== Tiglic acid ==

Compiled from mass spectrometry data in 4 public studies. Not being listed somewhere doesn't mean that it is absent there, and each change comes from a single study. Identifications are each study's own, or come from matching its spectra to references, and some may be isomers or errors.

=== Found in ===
* whole animal (Caenorhabditis elegans); 1 study
* heart (Mus musculus); 1 study
* liver (Mus musculus); 1 study
* spleen (Mus musculus); 1 study
* feces (Mus musculus); 1 study
* extensor digitorum longus muscle (Mus musculus); 1 study
* soleus muscle (Mus musculus); 1 study
* blood serum (Mus musculus); 1 study

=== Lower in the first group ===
* high-cellulose purified diet with 1.9% inulin vs low-fiber purified diet, both with anti-PD-1, in feces of female C57BL/6J mice bearing subcutaneous tumors: 1.8× (n=6)
* high-cellulose purified diet with 8% inulin vs low-fiber purified diet, both with anti-PD-1, in feces of female C57BL/6J mice bearing subcutaneous tumors: 1.9× (n=6)